Title: TAF15 – TATA-box binding protein associated factor 15 in Canis lupus

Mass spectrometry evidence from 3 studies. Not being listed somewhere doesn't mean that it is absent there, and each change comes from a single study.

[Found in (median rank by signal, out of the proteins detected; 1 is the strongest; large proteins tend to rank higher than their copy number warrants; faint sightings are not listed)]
- endothelial colony-forming cells	rank 200 of 7200 (1 study)
- MDCK cells (Canis lupus familiaris with Influenza A virus)	rank 760 of 1300 (1 study)
- SI-6 cells (Canis lupus familiaris with Influenza A virus)	rank 910 of 1300 (1 study)

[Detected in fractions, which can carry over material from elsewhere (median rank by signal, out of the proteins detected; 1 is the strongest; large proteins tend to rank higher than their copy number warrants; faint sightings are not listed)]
- jejunum, mucus	rank 890 of 3500 (1 study)
- duodenum, mucus	rank 890 of 3300 (1 study)